Title: Os04g0554800 protein (Os04g0554800), Oryza sativa [Q7XT29]

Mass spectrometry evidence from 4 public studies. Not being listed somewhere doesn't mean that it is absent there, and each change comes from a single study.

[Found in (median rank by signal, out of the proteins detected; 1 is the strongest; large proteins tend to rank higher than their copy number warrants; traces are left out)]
  seedling	rank 340 of 4200 (1 study)
  leaf	rank 2300 of 6800 (2 studies, 1800 to 2800)
  shoot (Oryza sativa with Rhizoctonia solani)	rank 2600 of 4300 (1 study)
  shoot	rank 2900 of 4300 (1 study)

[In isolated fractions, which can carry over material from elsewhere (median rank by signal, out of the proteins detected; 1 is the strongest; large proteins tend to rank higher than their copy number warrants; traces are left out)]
  shoot, extracellular vesicles (Oryza sativa with Rhizoctonia solani)	rank 400 of 3300 (1 study)
  shoot, extracellular vesicles	rank 950 of 3900 (1 study)